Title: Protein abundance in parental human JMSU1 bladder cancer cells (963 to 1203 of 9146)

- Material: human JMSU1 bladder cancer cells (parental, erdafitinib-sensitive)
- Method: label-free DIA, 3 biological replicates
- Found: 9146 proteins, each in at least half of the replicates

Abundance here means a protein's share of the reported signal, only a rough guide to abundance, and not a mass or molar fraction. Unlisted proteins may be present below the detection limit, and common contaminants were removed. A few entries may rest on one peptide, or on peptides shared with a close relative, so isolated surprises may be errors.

rank	gene name	protein id	protein name	abundance (%)	seen in
963	SMC4	Q9NTJ3	Structural maintenance of chromosomes protein 4	0.021	3/3
964	ANKLE2	Q86XL3	Ankyrin repeat and LEM domain-containing protein 2	0.021	3/3
965	TNS3	Q68CZ2	Tensin-3	0.021	3/3
966	CUL7	Q14999	Cullin-7	0.021	3/3
967	DUS3L	Q96G46	tRNA-dihydrouridine(47) synthase [NAD(P)(+)]-like	0.021	3/3
968	PALLD	Q8WX93	Palladin	0.021	3/3
969	RARS2	Q5T160	Probable arginine--tRNA ligase, mitochondrial	0.021	3/3
970	ABCD3	P28288	ATP-binding cassette sub-family D member 3	0.021	3/3
971	PCYT1A	P49585	Choline-phosphate cytidylyltransferase A	0.021	3/3
972	GNPAT	O15228	Dihydroxyacetone phosphate acyltransferase	0.021	3/3
973	PSMB5	P28074	Proteasome subunit beta type-5	0.021	3/3
974	DENND4C	Q5VZ89	DENN domain-containing protein 4C	0.021	3/3
975	ZNF207	O43670	BUB3-interacting and GLEBS motif-containing protein ZNF207	0.021	3/3
976	RMC1	Q96DM3	Regulator of MON1-CCZ1 complex	0.021	3/3
977	UGP2	Q16851	UTP--glucose-1-phosphate uridylyltransferase	0.021	3/3
978	CDC73	Q6P1J9	Parafibromin	0.021	3/3
979	CSNK2A1	P68400	Casein kinase II subunit alpha	0.021	3/3
980	GPI	P06744	Glucose-6-phosphate isomerase	0.021	3/3
981	PNKP	Q96T60	Bifunctional polynucleotide phosphatase/kinase	0.021	3/3
982	MRPS23	Q9Y3D9	Small ribosomal subunit protein mS23	0.021	3/3
983	NUP54	Q7Z3B4	Nucleoporin p54	0.021	3/3
984	SNUPN	O95149	Snurportin-1	0.021	3/3
985	PITRM1	Q5JRX3	Presequence protease, mitochondrial	0.021	3/3
986	PGAM5	Q96HS1	Serine/threonine-protein phosphatase PGAM5, mitochondrial	0.021	3/3
987	ACTR3	P61158	Actin-related protein 3	0.021	3/3
988	BRD4	O60885	Bromodomain-containing protein 4	0.021	3/3
989	MRTO4	Q9UKD2	mRNA turnover protein 4 homolog	0.021	3/3
990	RHOD	O00212	Rho-related GTP-binding protein RhoD	0.021	2/3
991	HMMR	O75330	Hyaluronan mediated motility receptor	0.021	3/3
992	WLS	Q5T9L3	Protein wntless homolog	0.021	3/3
993	TFIP11	Q9UBB9	Tuftelin-interacting protein 11	0.021	3/3
994	PPA1	Q15181	Inorganic pyrophosphatase	0.02	3/3
995	GATAD2A	Q86YP4	Transcriptional repressor p66-alpha	0.02	3/3
996	HINT2	Q9BX68	Adenosine 5'-monophosphoramidase HINT2	0.02	3/3
997	SFXN5	Q8TD22	Sideroflexin-5	0.02	3/3
998	SEC24C	P53992	Protein transport protein Sec24C	0.02	3/3
999	SPARC	P09486	SPARC	0.02	3/3
1000	P3H1	Q32P28	Prolyl 3-hydroxylase 1	0.02	3/3
1001	EMC1	Q8N766	ER membrane protein complex subunit 1	0.02	3/3
1002	MEPCE	Q7L2J0	7SK snRNA methylphosphate capping enzyme	0.02	3/3
1003	NDUFB4	O95168	NADH dehydrogenase [ubiquinone] 1 beta subcomplex subunit 4	0.02	3/3
1004	STEAP3	Q658P3	Metalloreductase STEAP3	0.02	3/3
1005	OGDH	Q02218	2-oxoglutarate dehydrogenase complex component E1	0.02	3/3
1006	RIPOR1	Q6ZS17	Rho family-interacting cell polarization regulator 1	0.02	3/3
1007	SEC61B	P60468	Protein transport protein Sec61 subunit beta	0.02	3/3
1008	RNF114	Q9Y508	E3 ubiquitin-protein ligase RNF114	0.02	3/3
1009	PDCD11	Q14690	Protein RRP5 homolog	0.02	3/3
1010	CASP8	Q14790	Caspase-8	0.02	3/3
1011	LRRFIP2	Q9Y608	Leucine-rich repeat flightless-interacting protein 2	0.02	3/3
1012	WDR12	Q9GZL7	Ribosome biogenesis protein WDR12	0.02	3/3
1013	TIA1	P31483	Cytotoxic granule associated RNA binding protein TIA1	0.02	3/3
1014	MFN2	O95140	Mitofusin-2	0.02	3/3
1015	RAB43	Q86YS6	Ras-related protein Rab-43	0.02	3/3
1016	PCK2	Q16822	Phosphoenolpyruvate carboxykinase [GTP], mitochondrial	0.02	3/3
1017	SKIL	P12757	Ski-like protein	0.02	3/3
1018	CARMIL2	Q6F5E8	Capping protein, Arp2/3 and myosin-I linker protein 2	0.02	2/3
1019	DUT	P33316	Deoxyuridine 5'-triphosphate nucleotidohydrolase, mitochondrial	0.02	3/3
1020	ATP6V1D	Q9Y5K8	V-type proton ATPase subunit D	0.02	3/3
1021	PSMC1	P62191	26S proteasome regulatory subunit 4	0.02	3/3
1022	RIC8A	Q9NPQ8	Chaperone Ric-8A	0.02	3/3
1023	LMAN2	Q12907	Vesicular integral-membrane protein VIP36	0.02	3/3
1024	TFG	Q92734	Protein TFG	0.02	3/3
1025	RNPEP	Q9H4A4	Aminopeptidase B	0.02	3/3
1026	CNOT2	Q9NZN8	CCR4-NOT transcription complex subunit 2	0.02	3/3
1027	LRRC8D	Q7L1W4	Volume-regulated anion channel subunit LRRC8D	0.02	3/3
1028	SLC25A1	P53007	Tricarboxylate transport protein, mitochondrial	0.02	3/3
1029	PGRMC2	O15173	Membrane-associated progesterone receptor component 2	0.02	3/3
1030	TPX2	Q9ULW0	Targeting protein for Xklp2	0.02	3/3
1031	FZD6	O60353	Frizzled-6	0.02	3/3
1032	HADHB	P55084	Trifunctional enzyme subunit beta, mitochondrial	0.02	3/3
1033	SMURF1	Q9HCE7	E3 ubiquitin-protein ligase SMURF1	0.02	3/3
1034	USP9X	Q93008	Ubiquitin carboxyl-terminal hydrolase 9X	0.02	3/3
1035	RAD54L	Q92698	DNA repair and recombination protein RAD54-like	0.02	3/3
1036	MAP3K20	Q9NYL2	Mitogen-activated protein kinase kinase kinase 20	0.02	3/3
1037	CERS2	Q96G23	Ceramide synthase 2	0.02	3/3
1038	ARPC4	P59998	Actin-related protein 2/3 complex subunit 4	0.02	3/3
1039	ITGA3	P26006	Integrin alpha-3	0.02	3/3
1040	RTEL1	Q9NZ71	Regulator of telomere elongation helicase 1	0.02	3/3
1041	OTUD7B	Q6GQQ9	OTU domain-containing protein 7B	0.02	3/3
1042	FBXL2	Q9UKC9	F-box/LRR-repeat protein 2	0.02	3/3
1043	ARHGDIA	P52565	Rho GDP-dissociation inhibitor 1	0.02	3/3
1044	PPME1	Q9Y570	Protein phosphatase methylesterase 1	0.02	3/3
1045	AASS	Q9UDR5	Alpha-aminoadipic semialdehyde synthase, mitochondrial	0.02	3/3
1046	CD44	P16070	CD44 antigen	0.02	3/3
1047	TXLNA	P40222	Alpha-taxilin	0.02	3/3
1048	CDK2	P24941	Cyclin-dependent kinase 2	0.02	3/3
1049	KRT19	P08727	Keratin, type I cytoskeletal 19	0.02	3/3
1050	XRCC5	P13010	X-ray repair cross-complementing protein 5	0.02	3/3
1051	SRM	P19623	Spermidine synthase	0.02	3/3
1052	GRB2	P62993	Growth factor receptor-bound protein 2	0.02	3/3
1053	TCP1	P17987	T-complex protein 1 subunit alpha	0.02	3/3
1054	ATP5ME	P56385	ATP synthase F(0) complex subunit e, mitochondrial	0.02	3/3
1055	SHPK	Q9UHJ6	Sedoheptulokinase	0.02	3/3
1056	CEP76	Q8TAP6	Centrosomal protein of 76 kDa	0.02	3/3
1057	NAA15	Q9BXJ9	N-alpha-acetyltransferase 15, NatA auxiliary subunit	0.02	3/3
1058	GOLGA5	Q8TBA6	Golgin subfamily A member 5	0.02	3/3
1059	FAU	P62861	Ubiquitin-like FUBI-ribosomal protein eS30 fusion protein	0.02	3/3
1060	RPA1	P27694	Replication protein A 70 kDa DNA-binding subunit	0.02	3/3
1061	NOP9	Q86U38	Nucleolar protein 9	0.02	3/3
1062	S100A2	P29034	Protein S100-A2	0.02	3/3
1063	UBE2V2	Q15819	Ubiquitin-conjugating enzyme E2 variant 2	0.02	3/3
1064	PPP1R18	Q6NYC8	Phostensin	0.02	3/3
1065	SYNM	O15061	Synemin	0.02	3/3
1066	PSMA3	P25788	Proteasome subunit alpha type-3	0.02	3/3
1067	PRDX4	Q13162	Peroxiredoxin-4	0.02	3/3
1068	SNRNP200	O75643	U5 small nuclear ribonucleoprotein 200 kDa helicase	0.02	3/3
1069	TWF2	Q6IBS0	Twinfilin-2	0.02	3/3
1070	ATIC	P31939	Bifunctional purine biosynthesis protein ATIC	0.02	3/3
1071	PYCR2	Q96C36	Pyrroline-5-carboxylate reductase 2	0.02	3/3
1072	HAUS6	Q7Z4H7	HAUS augmin-like complex subunit 6	0.02	3/3
1073	FARSB	Q9NSD9	Phenylalanine--tRNA ligase beta subunit	0.02	3/3
1074	EEF1A1/EEF1A1P5	P68104	Elongation factor 1-alpha 1	0.02	3/3
1075	ARID4B	Q4LE39	AT-rich interactive domain-containing protein 4B	0.02	3/3
1076	TOP2B	Q02880	DNA topoisomerase 2-beta	0.02	3/3
1077	DNAJC13	O75165	DnaJ homolog subfamily C member 13	0.02	3/3
1078	CCNB1	P14635	G2/mitotic-specific cyclin-B1	0.02	3/3
1079	MOB1B/MOB1A	Q7L9L4	MOB kinase activator 1B	0.02	3/3
1080	REXO4	Q9GZR2	RNA exonuclease 4	0.02	3/3
1081	FLOT2	Q14254	Flotillin-2	0.02	3/3
1082	CCT4	P50991	T-complex protein 1 subunit delta	0.02	3/3
1083	EFHD2	Q96C19	EF-hand domain-containing protein D2	0.02	3/3
1084	SRSF1	Q07955	Serine/arginine-rich splicing factor 1	0.02	3/3
1085	AKNA	Q7Z591	Microtubule organization protein AKNA	0.02	3/3
1086	CPSF2	Q9P2I0	Cleavage and polyadenylation specificity factor subunit 2	0.02	3/3
1087	GNB1	P62873	Guanine nucleotide-binding protein G(I)/G(S)/G(T) subunit beta-1	0.02	3/3
1088	MYL12B/MYL12A	O14950	Myosin regulatory light chain 12B	0.02	3/3
1089	VARS1	P26640	Valine--tRNA ligase	0.02	3/3
1090	KDM1A	O60341	Lysine-specific histone demethylase 1A	0.019	3/3
1091	SNRPB	P14678	Small nuclear ribonucleoprotein-associated proteins B and B'	0.019	3/3
1092	MME	P08473	Neprilysin	0.019	3/3
1093	ESYT2	A0FGR8	Extended synaptotagmin-2	0.019	3/3
1094	AGRN	O00468	Agrin	0.019	3/3
1095	H1-10	Q92522	Histone H1.10	0.019	3/3
1096	TBC1D2	Q9BYX2	TBC1 domain family member 2A	0.019	3/3
1097	PMM2	O15305	Phosphomannomutase 2	0.019	3/3
1098	TGFB1I1	O43294	Transforming growth factor beta-1-induced transcript 1 protein	0.019	3/3
1099	RPL12	P30050	Large ribosomal subunit protein uL11	0.019	3/3
1100	NUP93	Q8N1F7	Nuclear pore complex protein Nup93	0.019	3/3
1101	PHRF1	Q9P1Y6	PHD and RING finger domain-containing protein 1	0.019	3/3
1102	GIT2	Q14161	ARF GTPase-activating protein GIT2	0.019	3/3
1103	RPLP2	P05387	Large ribosomal subunit protein P2	0.019	3/3
1104	PPP1R9B	Q96SB3	Neurabin-2	0.019	3/3
1105	DLD	P09622	Dihydrolipoyl dehydrogenase, mitochondrial	0.019	3/3
1106	NPEPPS	P55786	Puromycin-sensitive aminopeptidase	0.019	3/3
1107	PDCD4	Q53EL6	Programmed cell death protein 4	0.019	3/3
1108	ACOT7	O00154	Cytosolic acyl coenzyme A thioester hydrolase	0.019	3/3
1109	PEX14	O75381	Peroxisomal membrane protein PEX14	0.019	3/3
1110	RFC4	P35249	Replication factor C subunit 4	0.019	3/3
1111	EFR3A	Q14156	Protein EFR3 homolog A	0.019	3/3
1112	CRYZ	Q08257	Quinone oxidoreductase	0.019	3/3
1113	BRWD1	Q9NSI6	Bromodomain and WD repeat-containing protein 1	0.019	3/3
1114	MYO1C	O00159	Unconventional myosin-Ic	0.019	3/3
1115	PPP4R1	Q8TF05	Serine/threonine-protein phosphatase 4 regulatory subunit 1	0.019	3/3
1116	CNP	P09543	2',3'-cyclic-nucleotide 3'-phosphodiesterase	0.019	3/3
1117	PSMD7	P51665	26S proteasome non-ATPase regulatory subunit 7	0.019	3/3
1118	SMG1	Q96Q15	Serine/threonine-protein kinase SMG1	0.019	3/3
1119	USP48	Q86UV5	Ubiquitin carboxyl-terminal hydrolase 48	0.019	3/3
1120	CORO1C	Q9ULV4	Coronin-1C	0.019	3/3
1121	CPNE8	Q86YQ8	Copine-8	0.019	3/3
1122	SLC16A1	P53985	Monocarboxylate transporter 1	0.019	3/3
1123	HNRNPUL2	Q1KMD3	Heterogeneous nuclear ribonucleoprotein U-like protein 2	0.019	3/3
1124	CCN1	O00622	CCN family member 1	0.019	3/3
1125	IQSEC1	Q6DN90	IQ motif and SEC7 domain-containing protein 1	0.019	3/3
1126	SCP2	P22307	Sterol carrier protein 2	0.019	3/3
1127	RBSN	Q9H1K0	Rabenosyn-5	0.019	3/3
1128	KEAP1	Q14145	Kelch-like ECH-associated protein 1	0.019	3/3
1129	NCAPG	Q9BPX3	Condensin complex subunit 3	0.019	3/3
1130	ST13	P50502	Hsc70-interacting protein	0.019	3/3
1131	MARS1	P56192	Methionine--tRNA ligase, cytoplasmic	0.019	3/3
1132	SNX6	Q9UNH7	Sorting nexin-6	0.019	3/3
1133	CNDP2	Q96KP4	Cytosolic non-specific dipeptidase	0.019	3/3
1134	ACO1	P21399	Cytoplasmic aconitate hydratase	0.019	3/3
1135	PRDX3	P30048	Thioredoxin-dependent peroxide reductase, mitochondrial	0.019	3/3
1136	TRIP13	Q15645	Pachytene checkpoint protein 2 homolog	0.019	3/3
1137	SCML2	Q9UQR0	Sex comb on midleg-like protein 2	0.019	3/3
1138	IBTK	Q9P2D0	Inhibitor of Bruton tyrosine kinase	0.019	3/3
1139	WDR46	O15213	WD repeat-containing protein 46	0.019	3/3
1140	ALCAM	Q13740	CD166 antigen	0.019	3/3
1141	WDR36	Q8NI36	WD repeat-containing protein 36	0.019	3/3
1142	ELOB	Q15370	Elongin-B	0.019	3/3
1143	ZCCHC8	Q6NZY4	Zinc finger CCHC domain-containing protein 8	0.019	3/3
1144	RUVBL2	Q9Y230	RuvB-like 2	0.019	3/3
1145	VDAC1	P21796	Non-selective voltage-gated ion channel VDAC1	0.019	3/3
1146	EIF5B	O60841	Eukaryotic translation initiation factor 5B	0.019	3/3
1147	HIP1R	O75146	Huntingtin-interacting protein 1-related protein	0.019	3/3
1148	FKBP10	Q96AY3	Peptidyl-prolyl cis-trans isomerase FKBP10	0.019	3/3
1149	MCM2	P49736	DNA replication licensing factor MCM2	0.019	3/3
1150	DAPK3	O43293	Death-associated protein kinase 3	0.019	3/3
1151	WDR43	Q15061	WD repeat-containing protein 43	0.019	3/3
1152	IARS1	P41252	Isoleucine--tRNA ligase, cytoplasmic	0.019	3/3
1153	KIF3B	O15066	Kinesin-like protein KIF3B	0.019	3/3
1154	FHIP2A	Q5W0V3	FHF complex subunit HOOK interacting protein 2A	0.019	3/3
1155	DDX54	Q8TDD1	ATP-dependent RNA helicase DDX54	0.019	3/3
1156	NCBP1	Q09161	Nuclear cap-binding protein subunit 1	0.019	3/3
1157	ATXN10	Q9UBB4	Ataxin-10	0.019	3/3
1158	AFG2A	Q8NB90	ATPase family gene 2 protein homolog A	0.019	3/3
1159	PFKM	P08237	ATP-dependent 6-phosphofructokinase, muscle type	0.019	3/3
1160	ACY1	Q03154	Aminoacylase-1	0.019	3/3
1161	TRMT112	Q9UI30	Multifunctional methyltransferase subunit TRM112-like protein	0.019	3/3
1162	WDR41	Q9HAD4	WD repeat-containing protein 41	0.019	3/3
1163	KMT2A	Q03164	Histone-lysine N-methyltransferase 2A	0.019	3/3
1164	PGAM1	P18669	Phosphoglycerate mutase 1	0.019	3/3
1165	CHAMP1	Q96JM3	Chromosome alignment-maintaining phosphoprotein 1	0.019	3/3
1166	KDM3A	Q9Y4C1	Lysine-specific demethylase 3A	0.019	3/3
1167	ZDHHC13	Q8IUH4	Palmitoyltransferase ZDHHC13	0.019	3/3
1168	PHB2	Q99623	Prohibitin-2	0.019	3/3
1169	CGN	Q9P2M7	Cingulin	0.019	3/3
1170	EPG5	Q9HCE0	Ectopic P granules protein 5 homolog	0.019	3/3
1171	RARS1	P54136	Arginine--tRNA ligase, cytoplasmic	0.019	3/3
1172	RSRC1	Q96IZ7	Serine/Arginine-related protein 53	0.019	3/3
1173	SSNA1	O43805	Microtubule nucleation factor SSNA1	0.018	3/3
1174	OS9	Q13438	Protein OS-9	0.018	3/3
1175	DIDO1	Q9BTC0	Death-inducer obliterator 1	0.018	3/3
1176	PRPF8	Q6P2Q9	Pre-mRNA-processing-splicing factor 8	0.018	3/3
1177	WDR4	P57081	tRNA (guanine-N(7)-)-methyltransferase non-catalytic subunit WDR4	0.018	3/3
1178	LSM2	Q9Y333	U6 snRNA-associated Sm-like protein LSm2	0.018	3/3
1179	MTOR	P42345	Serine/threonine-protein kinase mTOR	0.018	3/3
1180	ACTR1A	P61163	Alpha-centractin	0.018	3/3
1181	BLOC1S5	Q8TDH9	Biogenesis of lysosome-related organelles complex 1 subunit 5	0.018	3/3
1182	SLK	Q9H2G2	STE20-like serine/threonine-protein kinase	0.018	3/3
1183	SMC3	Q9UQE7	Structural maintenance of chromosomes protein 3	0.018	3/3
1184	SNRPA1	P09661	U2 small nuclear ribonucleoprotein A'	0.018	3/3
1185	PSME3	P61289	Proteasome activator complex subunit 3	0.018	3/3
1186	UQCRC2	P22695	Cytochrome b-c1 complex subunit 2, mitochondrial	0.018	3/3
1187	GOLIM4	O00461	Golgi integral membrane protein 4	0.018	3/3
1188	OTUB1	Q96FW1	Ubiquitin thioesterase OTUB1	0.018	3/3
1189	NOP2	P46087	28S rRNA (cytosine(4447)-C(5))-methyltransferase	0.018	3/3
1190	RPL30	P62888	Large ribosomal subunit protein eL30	0.018	3/3
1191	RAMAC	Q9BTL3	RNA guanine-N7 methyltransferase activating subunit	0.018	3/3
1192	RAB4B	P61018	Ras-related protein Rab-4B	0.018	3/3
1193	SF3B3	Q15393	Splicing factor 3B subunit 3	0.018	3/3
1194	ATP5PD	O75947	ATP synthase peripheral stalk subunit d, mitochondrial	0.018	3/3
1195	NOL4L	Q96MY1	Nucleolar protein 4-like	0.018	3/3
1196	NAP1L1	P55209	Nucleosome assembly protein 1-like 1	0.018	3/3
1197	NCOR2	Q9Y618	Nuclear receptor corepressor 2	0.018	3/3
1198	DCK	P27707	Deoxycytidine kinase	0.018	3/3
1199	ZNF629	Q9UEG4	Zinc finger protein 629	0.018	3/3
1200	ARPC1B	O15143	Actin-related protein 2/3 complex subunit 1B	0.018	3/3
1201	ECSIT	Q9BQ95	Evolutionarily conserved signaling intermediate in Toll pathway, mitochondrial	0.018	3/3
1202	MOGS	Q13724	Mannosyl-oligosaccharide glucosidase	0.018	3/3
1203	PDCL3	Q9H2J4	Phosducin-like protein 3	0.018	3/3